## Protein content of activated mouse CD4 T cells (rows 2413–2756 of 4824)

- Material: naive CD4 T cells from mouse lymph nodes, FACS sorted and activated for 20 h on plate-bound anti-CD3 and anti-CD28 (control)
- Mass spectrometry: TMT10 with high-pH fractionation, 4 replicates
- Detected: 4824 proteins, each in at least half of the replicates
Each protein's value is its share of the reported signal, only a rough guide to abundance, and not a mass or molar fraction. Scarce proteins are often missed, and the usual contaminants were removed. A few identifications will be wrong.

| Rank | Gene | Protein | Share (ppm) |
| --- | --- | --- | --- |
| 2413 | Thumpd2 | U6 snRNA (guanine-N(2))-methyltransferase THUMPD2 | 110 |
| 2414 | Rgs14 | Regulator of G-protein signaling 14 | 110 |
| 2415 | Ube2j1 | Ubiquitin-conjugating enzyme E2 J1 | 110 |
| 2416 | Bcs1l | Mitochondrial chaperone BCS1 | 110 |
| 2417 | Cactin | Splicing factor Cactin | 110 |
| 2418 | Arhgef18 | Rho guanine nucleotide exchange factor 18 | 110 |
| 2419 | Tnpo3 | Transportin-3 | 110 |
| 2420 | Wdr70 | WD repeat-containing protein 70 | 110 |
| 2421 | Cd3d | T-cell surface glycoprotein CD3 delta chain | 110 |
| 2422 | Ythdf2 | YTH domain-containing family protein 2 | 110 |
| 2423 | Hars2 | Histidine--tRNA ligase, mitochondrial | 110 |
| 2424 | Zw10 | Centromere/kinetochore protein zw10 homolog | 110 |
| 2425 | Samd1 | Sterile alpha motif domain-containing protein 1 | 110 |
| 2426 | Memo1 | Protein MEMO1 | 110 |
| 2427 | Inpp4a | Inositol polyphosphate-4-phosphatase type I A | 110 |
| 2428 | Terf2 | Telomeric repeat-binding factor 2 | 110 |
| 2429 | Gatb | Glutamyl-tRNA(Gln) amidotransferase subunit B, mitochondrial | 110 |
| 2430 | Trim35 | E3 ubiquitin-protein ligase TRIM35 | 110 |
| 2431 | Ccs | Copper chaperone for superoxide dismutase | 110 |
| 2432 | Impa2 | Inositol monophosphatase 2 | 110 |
| 2433 | Khdc4 | KH homology domain-containing protein 4 | 110 |
| 2434 | Surf2 | Surfeit locus protein 2 | 110 |
| 2435 | Tfpt | TCF3 fusion partner homolog | 110 |
| 2436 | Tmx3 | Protein disulfide-isomerase TMX3 | 110 |
| 2437 | Mrpl38 | Large ribosomal subunit protein mL38 | 110 |
| 2438 | Rex1bd | Required for excision 1-B domain-containing protein | 110 |
| 2439 | Bcas3 | BCAS3 microtubule associated cell migration factor | 110 |
| 2440 | Ddx31 | ATP-dependent DNA helicase DDX31 | 110 |
| 2441 | Actr5 | Actin-related protein 5 | 110 |
| 2442 | Necap2 | Adaptin ear-binding coat-associated protein 2 | 110 |
| 2443 | Brcc3 | Lys-63-specific deubiquitinase BRCC36 | 110 |
| 2444 | Aar2 | Protein AAR2 homolog | 110 |
| 2445 | Cyld | Ubiquitin carboxyl-terminal hydrolase CYLD | 110 |
| 2446 | Uimc1 | BRCA1-A complex subunit RAP80 | 110 |
| 2447 | Fanci | Fanconi anemia group I protein homolog | 110 |
| 2448 | Nans | N-acetylneuraminate-9-phosphate synthase | 110 |
| 2449 | Pfkm | ATP-dependent 6-phosphofructokinase, muscle type | 110 |
| 2450 | Gk | Glycerol kinase | 110 |
| 2451 | Bclaf3 | BCLAF1 and THRAP3 family member 3 | 110 |
| 2452 | Notch1 | Neurogenic locus notch homolog protein 1 | 110 |
| 2453 | Man2b1 | Lysosomal alpha-mannosidase | 110 |
| 2454 | Coq8b | Atypical kinase COQ8B, mitochondrial | 110 |
| 2455 | Map7d1 | MAP7 domain-containing protein 1 | 110 |
| 2456 | Trappc13 | Trafficking protein particle complex subunit 13 | 110 |
| 2457 | Atp6v1e1 | V-type proton ATPase subunit E 1 | 110 |
| 2458 | Parp2 | Poly [ADP-ribose] polymerase 2 | 110 |
| 2459 | Tdrd3 | Tudor domain-containing protein 3 | 110 |
| 2460 | Rnpc3 | RNA-binding region-containing protein 3 | 110 |
| 2461 | Gne | Bifunctional UDP-N-acetylglucosamine 2-epimerase/N-acetylmannosamine kinase | 110 |
| 2462 | Pdxp | Chronophin | 110 |
| 2463 | Dlat | Dihydrolipoyllysine-residue acetyltransferase component of pyruvate dehydrogenase complex, mitochondrial | 110 |
| 2464 | Mlycd | Malonyl-CoA decarboxylase, mitochondrial | 110 |
| 2465 | Pex6 | Peroxisomal ATPase PEX6 | 110 |
| 2466 | Nfs1 | Cysteine desulfurase | 110 |
| 2467 | Tnpo2 | Transportin-2 | 110 |
| 2468 | Dlg1 | Disks large homolog 1 | 100 |
| 2469 | Apaf1 | Apoptotic protease-activating factor 1 | 100 |
| 2470 | Stx8 | Syntaxin-8 | 100 |
| 2471 | Cacybp | Calcyclin-binding protein | 100 |
| 2472 | Snx12 | Sorting nexin-12 | 100 |
| 2473 | Tmx4 | Thioredoxin-related transmembrane protein 4 | 100 |
| 2474 | L2hgdh | L-2-hydroxyglutarate dehydrogenase, mitochondrial | 100 |
| 2475 | Znf148 | Zinc finger protein 148 | 100 |
| 2476 | Kdm6b | Lysine-specific demethylase 6B | 100 |
| 2477 | Senp7 | Sentrin-specific protease 7 | 100 |
| 2478 | Cds2 | Phosphatidate cytidylyltransferase 2 | 100 |
| 2479 | Nceh1 | Neutral cholesterol ester hydrolase 1 | 100 |
| 2480 | Uri1 | Unconventional prefoldin RPB5 interactor | 100 |
| 2481 | Cep97 | Centrosomal protein of 97 kDa | 100 |
| 2482 | Filip1l | Filamin A-interacting protein 1-like | 100 |
| 2483 | Paxbp1 | PAX3- and PAX7-binding protein 1 | 100 |
| 2484 | Tnks1bp1 | 182 kDa tankyrase-1-binding protein | 100 |
| 2485 | Cpt2 | Carnitine O-palmitoyltransferase 2, mitochondrial | 100 |
| 2486 | Rae1 | mRNA export factor | 100 |
| 2487 | Gtf2h2 | General transcription factor IIH subunit 2 | 100 |
| 2488 | Taco1 | Translational activator of cytochrome c oxidase 1 | 100 |
| 2489 | Aldh6a1 | Methylmalonate-semialdehyde/malonate-semialdehyde dehydrogenase [acylating], mitochondrial | 100 |
| 2490 | Blm | RecQ-like DNA helicase BLM | 100 |
| 2491 | Vps51 | Vacuolar protein sorting-associated protein 51 homolog | 100 |
| 2492 | Coasy | Bifunctional coenzyme A synthase | 100 |
| 2493 | Bckdha | 2-oxoisovalerate dehydrogenase subunit alpha, mitochondrial | 100 |
| 2494 | Cnot3 | CCR4-NOT transcription complex subunit 3 | 100 |
| 2495 | Dgkb | Diacylglycerol kinase beta | 100 |
| 2496 | Mrps27 | Small ribosomal subunit protein mS27 | 100 |
| 2497 | Jade2 | E3 ubiquitin-protein ligase Jade-2 | 100 |
| 2498 | Cnn2 | Calponin-2 | 100 |
| 2499 | Rft1 | Man(5)GlcNAc(2)-PP-dolichol translocation protein RFT1 | 100 |
| 2500 | Rnf31 | E3 ubiquitin-protein ligase RNF31 | 100 |
| 2501 | Fv4 | MLV-related proviral Env polyprotein | 100 |
| 2502 | Bcl2l13 | Bcl-2-like protein 13 | 100 |
| 2503 | Becn1 | Beclin-1 | 100 |
| 2504 | Acss1 | Acetyl-coenzyme A synthetase 2-like, mitochondrial | 100 |
| 2505 | Bicd2 | Protein bicaudal D homolog 2 | 100 |
| 2506 | Alg2 | Alpha-1,3/1,6-mannosyltransferase ALG2 | 100 |
| 2507 | Pip5k1a | Phosphatidylinositol 4-phosphate 5-kinase type-1 alpha | 100 |
| 2508 | Cenpc | Centromere protein C | 100 |
| 2509 | Emc3 | ER membrane protein complex subunit 3 | 100 |
| 2510 | Cdc23 | Cell division cycle protein 23 homolog | 100 |
| 2511 | Tfb2m | Dimethyladenosine transferase 2, mitochondrial | 100 |
| 2512 | Trmt61a | tRNA (adenine(58)-N(1))-methyltransferase catalytic subunit TRMT61A | 100 |
| 2513 | Gale | UDP-glucose 4-epimerase | 100 |
| 2514 | Cpox | Oxygen-dependent coproporphyrinogen-III oxidase, mitochondrial | 100 |
| 2515 | Txlng | Gamma-taxilin | 100 |
| 2516 | Ythdf1 | YTH domain-containing family protein 1 | 100 |
| 2517 | Rab27a | Ras-related protein Rab-27A | 100 |
| 2518 | Syne3 | Nesprin-3 | 100 |
| 2519 | Nsd3 | Histone-lysine N-methyltransferase NSD3 | 100 |
| 2520 | Map4 | Microtubule-associated protein 4 | 100 |
| 2521 | Gbp5 | Guanylate-binding protein 5 | 100 |
| 2522 | Armc6 | Armadillo repeat-containing protein 6 | 100 |
| 2523 | Tecr | Very-long-chain enoyl-CoA reductase | 100 |
| 2524 | Mast3 | Microtubule-associated serine/threonine-protein kinase 3 | 100 |
| 2525 | Ubxn4 | UBX domain-containing protein 4 | 100 |
| 2526 | Clpb | Mitochondrial disaggregase | 100 |
| 2527 | Ddx52 | Probable ATP-dependent RNA helicase DDX52 | 100 |
| 2528 | Dapp1 | Dual adapter for phosphotyrosine and 3-phosphotyrosine and 3-phosphoinositide | 100 |
| 2529 | Mrpl21 | Large ribosomal subunit protein bL21m | 100 |
| 2530 | Ttc14 | Tetratricopeptide repeat protein 14 | 100 |
| 2531 | Pdpk1 | 3-phosphoinositide-dependent protein kinase 1 | 100 |
| 2532 | Irf3 | Interferon regulatory factor 3 | 100 |
| 2533 | Tdp1 | Tyrosyl-DNA phosphodiesterase 1 | 100 |
| 2534 | Dlgap5 | Disks large-associated protein 5 | 100 |
| 2535 | Otud5 | OTU domain-containing protein 5 | 100 |
| 2536 | Enoph1 | Enolase-phosphatase E1 | 100 |
| 2537 | Atp5f1c | ATP synthase F(1) complex subunit gamma, mitochondrial | 100 |
| 2538 | Cyth4 | Cytohesin-4 | 100 |
| 2539 | Atg2a | Autophagy-related protein 2 homolog A | 100 |
| 2540 | Vps18 | Vacuolar protein sorting-associated protein 18 homolog | 100 |
| 2541 | Ptp4a2 | Protein tyrosine phosphatase type IVA 2 | 100 |
| 2542 | Dap3 | Small ribosomal subunit protein mS29 | 100 |
| 2543 | Camk1d | Calcium/calmodulin-dependent protein kinase type 1D | 100 |
| 2544 | Dicer1 | Endoribonuclease Dicer | 100 |
| 2545 | Cops6 | COP9 signalosome complex subunit 6 | 100 |
| 2546 | Vipas39 | Spermatogenesis-defective protein 39 homolog | 100 |
| 2547 | Heatr5b | HEAT repeat-containing protein 5B | 100 |
| 2548 | Noc3l | Nucleolar complex protein 3 homolog | 100 |
| 2549 | Nelfe | Negative elongation factor E | 100 |
| 2550 | Klhl11 | Kelch-like protein 11 | 99 |
| 2551 | Bin1 | Myc box-dependent-interacting protein 1 | 99 |
| 2552 | Gemin8 | Gem-associated protein 8 | 99 |
| 2553 | Flot2 | Flotillin-2 | 99 |
| 2554 | Uap1 | UDP-N-acetylhexosamine pyrophosphorylase | 99 |
| 2555 | Grap | GRB2-related adapter protein | 99 |
| 2556 | D17h6s53e | Uncharacterized protein C6orf47 homolog | 99 |
| 2557 | Mmtag2 | Multiple myeloma tumor-associated protein 2 homolog | 99 |
| 2558 | Sacs | Sacsin | 99 |
| 2559 | Nsd1 | Histone-lysine N-methyltransferase, H3 lysine-36 specific | 99 |
| 2560 | Kcmf1 | E3 ubiquitin-protein ligase KCMF1 | 99 |
| 2561 | Gnpnat1 | Glucosamine 6-phosphate N-acetyltransferase | 99 |
| 2562 | Syngr2 | Synaptogyrin-2 | 99 |
| 2563 | Zhx2 | Zinc fingers and homeoboxes protein 2 | 99 |
| 2564 | Tbl2 | Transducin beta-like protein 2 | 99 |
| 2565 | Dnaaf10 | Dynein axonemal assembly factor 10 | 99 |
| 2566 | Ecsit | Evolutionarily conserved signaling intermediate in Toll pathway, mitochondrial | 99 |
| 2567 | Tubgcp5 | Gamma-tubulin complex component 5 | 99 |
| 2568 | Glod4 | Glyoxalase domain-containing protein 4 | 99 |
| 2569 | Synj2bp | Synaptojanin-2-binding protein | 99 |
| 2570 | Rnf126 | E3 ubiquitin-protein ligase RNF126 | 99 |
| 2571 | Mpst | 3-mercaptopyruvate sulfurtransferase | 98 |
| 2572 | Osbpl9 | Oxysterol-binding protein-related protein 9 | 98 |
| 2573 | Phax | Phosphorylated adapter RNA export protein | 98 |
| 2574 | Taf5l | TAF5-like RNA polymerase II p300/CBP-associated factor-associated factor 65 kDa subunit 5L | 98 |
| 2575 | Odf2 | Outer dense fiber protein 2 | 98 |
| 2576 | Ahcyl2 | Putative adenosylhomocysteinase 3 | 98 |
| 2577 | Tcf20 | Transcription factor 20 | 98 |
| 2578 | Crkl | Crk-like protein | 98 |
| 2579 | Rps6ka4 | Ribosomal protein S6 kinase alpha-4 | 98 |
| 2580 | Tubgcp6 | Gamma-tubulin complex component 6 | 98 |
| 2581 | Ltv1 | Protein LTV1 homolog | 98 |
| 2582 | Chmp1b2 | Charged multivesicular body protein 1B2 | 98 |
| 2583 | Rb1 | Retinoblastoma-associated protein | 98 |
| 2584 | Txnrd2 | Thioredoxin reductase 2, mitochondrial | 98 |
| 2585 | Kdm3b | Lysine-specific demethylase 3B | 98 |
| 2586 | Mlst8 | Target of rapamycin complex subunit LST8 | 98 |
| 2587 | Rps20 | Small ribosomal subunit protein uS10 | 98 |
| 2588 | Washc1 | WASH complex subunit 1 | 98 |
| 2589 | Oga | Protein O-GlcNAcase | 98 |
| 2590 | Prkca | Protein kinase C alpha type | 98 |
| 2591 | Ube2s | Ubiquitin-conjugating enzyme E2 S | 98 |
| 2592 | Ehmt1 | Histone-lysine N-methyltransferase EHMT1 | 97 |
| 2593 | Paxip1 | PAX-interacting protein 1 | 97 |
| 2594 | Nt5c3b | 7-methylguanosine phosphate-specific 5'-nucleotidase | 97 |
| 2595 | Ftl1 | Ferritin light chain 1 | 97 |
| 2596 | Htra2 | Serine protease HTRA2, mitochondrial | 97 |
| 2597 | Cbx8 | Chromobox protein homolog 8 | 97 |
| 2598 | Mau2 | MAU2 chromatid cohesion factor homolog | 97 |
| 2599 | Gpatch8 | G patch domain-containing protein 8 | 97 |
| 2600 | Mapre2 | Microtubule-associated protein RP/EB family member 2 | 97 |
| 2601 | Tacc1 | Transforming acidic coiled-coil-containing protein 1 | 97 |
| 2602 | Tatdn1 | Deoxyribonuclease TATDN1 | 97 |
| 2603 | Znhit6 | Box C/D snoRNA protein 1 | 97 |
| 2604 | Dcaf15 | DDB1- and CUL4-associated factor 15 | 97 |
| 2605 | Galnt12 | Polypeptide N-acetylgalactosaminyltransferase 12 | 96 |
| 2606 | Ethe1 | Persulfide dioxygenase ETHE1, mitochondrial | 96 |
| 2607 | Sirt6 | NAD-dependent protein deacylase sirtuin-6 | 96 |
| 2608 | Wdr24 | GATOR2 complex protein WDR24 | 96 |
| 2609 | Rad18 | E3 ubiquitin-protein ligase RAD18 | 96 |
| 2610 | Sars2 | Serine--tRNA ligase, mitochondrial | 96 |
| 2611 | Snx20 | Sorting nexin-20 | 96 |
| 2612 | Rictor | Rapamycin-insensitive companion of mTOR | 96 |
| 2613 | Slc25a22 | Mitochondrial glutamate carrier 1 | 96 |
| 2614 | Gorasp2 | Golgi reassembly-stacking protein 2 | 96 |
| 2615 | Eif4enif1 | Eukaryotic translation initiation factor 4E transporter | 96 |
| 2616 | Eif3j1/Eif3j2 | Eukaryotic translation initiation factor 3 subunit J-A | 96 |
| 2617 | Tpd52l2 | Tumor protein D54 | 96 |
| 2618 | Rpl35a | Large ribosomal subunit protein eL33 | 95 |
| 2619 | Xrcc4 | DNA repair protein XRCC4 | 95 |
| 2620 | Rhof | Rho-related GTP-binding protein RhoF | 95 |
| 2621 | Ttf2 | Transcription termination factor 2 | 95 |
| 2622 | Sgpl1 | Sphingosine-1-phosphate lyase 1 | 95 |
| 2623 | Znhit2 | Zinc finger HIT domain-containing protein 2 | 95 |
| 2624 | R3hcc1 | R3H and coiled-coil domain-containing protein 1 | 95 |
| 2625 | Lclat1 | Lysocardiolipin acyltransferase 1 | 95 |
| 2626 | Cfdp1 | Craniofacial development protein 1 | 95 |
| 2627 | Znf830 | Zinc finger protein 830 | 95 |
| 2628 | Kdm1a | Lysine-specific histone demethylase 1A | 95 |
| 2629 | Cdk6 | Cyclin-dependent kinase 6 | 95 |
| 2630 | Pqbp1 | Polyglutamine-binding protein 1 | 95 |
| 2631 | Znf22 | Zinc finger protein 22 | 95 |
| 2632 | Mrpl4 | Large ribosomal subunit protein uL4m | 95 |
| 2633 | Med14 | Mediator of RNA polymerase II transcription subunit 14 | 95 |
| 2634 | Pgls | 6-phosphogluconolactonase | 95 |
| 2635 | Esco1 | N-acetyltransferase ESCO1 | 95 |
| 2636 | Micu2 | Calcium uptake protein 2, mitochondrial | 95 |
| 2637 | Vav3 | Guanine nucleotide exchange factor VAV3 | 95 |
| 2638 | Plin3 | Perilipin-3 | 95 |
| 2639 | Acbd6 | Acyl-CoA-binding domain-containing protein 6 | 95 |
| 2640 | Mnat1 | CDK-activating kinase assembly factor MAT1 | 95 |
| 2641 | Mbd1 | Methyl-CpG-binding domain protein 1 | 94 |
| 2642 | Purb | Transcriptional regulator protein Pur-beta | 94 |
| 2643 | Ldlr | Low-density lipoprotein receptor | 94 |
| 2644 | Decr1 | 2,4-dienoyl-CoA reductase [(3E)-enoyl-CoA-producing], mitochondrial | 94 |
| 2645 | Ncaph2 | Condensin-2 complex subunit H2 | 94 |
| 2646 | Fignl1 | Fidgetin-like protein 1 | 94 |
| 2647 | Pigk | GPI-anchor transamidase | 94 |
| 2648 | Prrc2b | Protein PRRC2B | 94 |
| 2649 | Slu7 | Pre-mRNA-splicing factor SLU7 | 94 |
| 2650 | Aftph | Aftiphilin | 94 |
| 2651 | Plek | Pleckstrin | 94 |
| 2652 | Trim27 | Zinc finger protein RFP | 94 |
| 2653 | Prr14 | Proline-rich protein 14 | 94 |
| 2654 | Kat8 | Histone acetyltransferase KAT8 | 94 |
| 2655 | Runx1 | Runt-related transcription factor 1 | 94 |
| 2656 | Kmt2b | Histone-lysine N-methyltransferase 2B | 94 |
| 2657 | Tiprl | TIP41-like protein | 94 |
| 2658 | Fam111a | Serine protease FAM111A | 94 |
| 2659 | Hsdl2 | Hydroxysteroid dehydrogenase-like protein 2 | 94 |
| 2660 | Cd40lg | CD40 ligand | 94 |
| 2661 | Rpl32 | Large ribosomal subunit protein eL32 | 94 |
| 2662 | Asah1 | Acid ceramidase | 94 |
| 2663 | Exosc5 | Exosome complex component RRP46 | 94 |
| 2664 | Adpgk | ADP-dependent glucokinase | 94 |
| 2665 | Bcor | BCL-6 corepressor | 93 |
| 2666 | Cdk5 | Cyclin-dependent kinase 5 | 93 |
| 2667 | Bud13 | BUD13 homolog | 93 |
| 2668 | Cdk1 | Cyclin-dependent kinase 1 | 93 |
| 2669 | Eed | Polycomb protein EED | 93 |
| 2670 | Rnmt | mRNA cap guanine-N(7) methyltransferase | 93 |
| 2671 | Txndc17 | Thioredoxin domain-containing protein 17 | 93 |
| 2672 | Hmgcr | 3-hydroxy-3-methylglutaryl-coenzyme A reductase | 93 |
| 2673 | Nudt16 | U8 snoRNA-decapping enzyme | 93 |
| 2674 | Chaf1b | Chromatin assembly factor 1 subunit B | 93 |
| 2675 | Mboat7 | Membrane-bound acylglycerophosphatidylinositol O-acyltransferase MBOAT7 | 93 |
| 2676 | Hirip3 | HIRA-interacting protein 3 | 93 |
| 2677 | Prcp | Lysosomal Pro-X carboxypeptidase | 93 |
| 2678 | Mto1 | 5-taurinomethyluridine-[tRNA] synthase subunit MTO1, mitochondrial | 93 |
| 2679 | Sqstm1 | Sequestosome-1 | 93 |
| 2680 | Srgap2 | SLIT-ROBO Rho GTPase-activating protein 2 | 93 |
| 2681 | Ppp2r2d | Serine/threonine-protein phosphatase 2A 55 kDa regulatory subunit B delta isoform | 93 |
| 2682 | Naa30 | N-alpha-acetyltransferase 30 | 92 |
| 2683 | Rplp0 | Large ribosomal subunit protein uL10 | 92 |
| 2684 | Mark3 | MAP/microtubule affinity-regulating kinase 3 | 92 |
| 2685 | Gadd45gip1 | Large ribosomal subunit protein mL64 | 92 |
| 2686 | Med24 | Mediator of RNA polymerase II transcription subunit 24 | 92 |
| 2687 | H6pd | GDH/6PGL endoplasmic bifunctional protein | 92 |
| 2688 | Eif2d | Eukaryotic translation initiation factor 2D | 92 |
| 2689 | Gpatch4 | G patch domain-containing protein 4 | 92 |
| 2690 | Prkacb | cAMP-dependent protein kinase catalytic subunit beta | 92 |
| 2691 | Mpi | Mannose-6-phosphate isomerase | 92 |
| 2692 | Qrich1 | Transcriptional regulator QRICH1 | 92 |
| 2693 | Paox | Peroxisomal N(1)-acetyl-spermine/spermidine oxidase | 92 |
| 2694 | Psme4 | Proteasome activator complex subunit 4 | 92 |
| 2695 | Nisch | Nischarin | 92 |
| 2696 | Cars2 | Probable cysteine--tRNA ligase, mitochondrial | 92 |
| 2697 | Klc1 | Kinesin light chain 1 | 92 |
| 2698 | Alg10b | Dol-P-Glc:Glc(2)Man(9)GlcNAc(2)-PP-Dol alpha-1,2-glucosyltransferase | 92 |
| 2699 | Sh3glb2 | Endophilin-B2 | 92 |
| 2700 | Strn3 | Striatin-3 | 92 |
| 2701 | Mak16 | Protein MAK16 homolog | 92 |
| 2702 | Rhot2 | Mitochondrial Rho GTPase 2 | 92 |
| 2703 | Dctn4 | Dynactin subunit 4 | 92 |
| 2704 | Cetn2 | Centrin-2 | 92 |
| 2705 | Gstcd | Glutathione S-transferase C-terminal domain-containing protein | 92 |
| 2706 | Snap23 | Synaptosomal-associated protein 23 | 91 |
| 2707 | Keap1 | Kelch-like ECH-associated protein 1 | 91 |
| 2708 | Mbtd1 | MBT domain-containing protein 1 | 91 |
| 2709 | Rab24 | Ras-related protein Rab-24 | 91 |
| 2710 | Ak2 | Adenylate kinase 2, mitochondrial | 91 |
| 2711 | Atp9b | Probable phospholipid-transporting ATPase IIB | 91 |
| 2712 | Nup50 | Nuclear pore complex protein Nup50 | 91 |
| 2713 | Bri3bp | BRI3-binding protein | 91 |
| 2714 | Limk2 | LIM domain kinase 2 | 91 |
| 2715 | Gar1 | H/ACA ribonucleoprotein complex subunit 1 | 91 |
| 2716 | Dld | Dihydrolipoyl dehydrogenase, mitochondrial | 91 |
| 2717 | Acat2 | Acetyl-CoA acetyltransferase, cytosolic | 91 |
| 2718 | Brd9 | Bromodomain-containing protein 9 | 91 |
| 2719 | Wrap73 | WD repeat-containing protein WRAP73 | 91 |
| 2720 | Jak2 | Tyrosine-protein kinase JAK2 | 91 |
| 2721 | Nudcd3 | NudC domain-containing protein 3 | 90 |
| 2722 | Smarcad1 | SWI/SNF-related matrix-associated actin-dependent regulator of chromatin subfamily A containing DEAD/H box 1 | 90 |
| 2723 | Ttc4 | Tetratricopeptide repeat protein 4 | 90 |
| 2724 | Rpp40 | Ribonuclease P protein subunit p40 | 90 |
| 2725 | Dph7 | Diphthine methyltransferase | 90 |
| 2726 | Snap29 | Synaptosomal-associated protein 29 | 90 |
| 2727 | Fkbp3 | Peptidyl-prolyl cis-trans isomerase FKBP3 | 90 |
| 2728 | Aprt | Adenine phosphoribosyltransferase | 90 |
| 2729 | Ccdc174 | Coiled-coil domain-containing protein 174 | 90 |
| 2730 | Ubr3 | E3 ubiquitin-protein ligase UBR3 | 90 |
| 2731 | Cdyl | Chromodomain Y-like protein | 90 |
| 2732 | Isoc1 | Isochorismatase domain-containing protein 1 | 90 |
| 2733 | Srsf9 | Serine/arginine-rich splicing factor 9 | 90 |
| 2734 | Cep63 | Centrosomal protein of 63 kDa | 90 |
| 2735 | Arl3 | ADP-ribosylation factor-like protein 3 | 90 |
| 2736 | Itpa | Inosine triphosphate pyrophosphatase | 90 |
| 2737 | Irak1 | Interleukin-1 receptor-associated kinase 1 | 90 |
| 2738 | Map3k5 | Mitogen-activated protein kinase kinase kinase 5 | 90 |
| 2739 | Klhl6 | Kelch-like protein 6 | 90 |
| 2740 | Telo2 | Telomere length regulation protein TEL2 homolog | 89 |
| 2741 | Mrpl58 | Large ribosomal subunit protein mL62 | 89 |
| 2742 | Lcmt2 | tRNA wybutosine-synthesizing protein 4 | 89 |
| 2743 | Rpl22l1 | Ribosomal protein eL22-like 1 | 89 |
| 2744 | Gopc | Golgi-associated PDZ and coiled-coil motif-containing protein | 89 |
| 2745 | Fam76a | Protein FAM76A | 89 |
| 2746 | Polr1f | DNA-directed RNA polymerase I subunit RPA43 | 89 |
| 2747 | Elp4 | Elongator complex protein 4 | 89 |
| 2748 | Pycr3 | Pyrroline-5-carboxylate reductase 3 | 89 |
| 2749 | Agap3 | Arf-GAP with GTPase, ANK repeat and PH domain-containing protein 3 | 89 |
| 2750 | Cry1 | Cryptochrome-1 | 89 |
| 2751 | Rpl7l1 | Large ribosomal subunit protein uL30-like 1 | 89 |
| 2752 | Hnrnpd | Heterogeneous nuclear ribonucleoprotein D0 | 89 |
| 2753 | Dnajc10 | DnaJ homolog subfamily C member 10 | 89 |
| 2754 | Med16 | Mediator of RNA polymerase II transcription subunit 16 | 89 |
| 2755 | Flot1 | Flotillin-1 | 89 |
| 2756 | Fpgs | Folylpolyglutamate synthase, mitochondrial | 89 |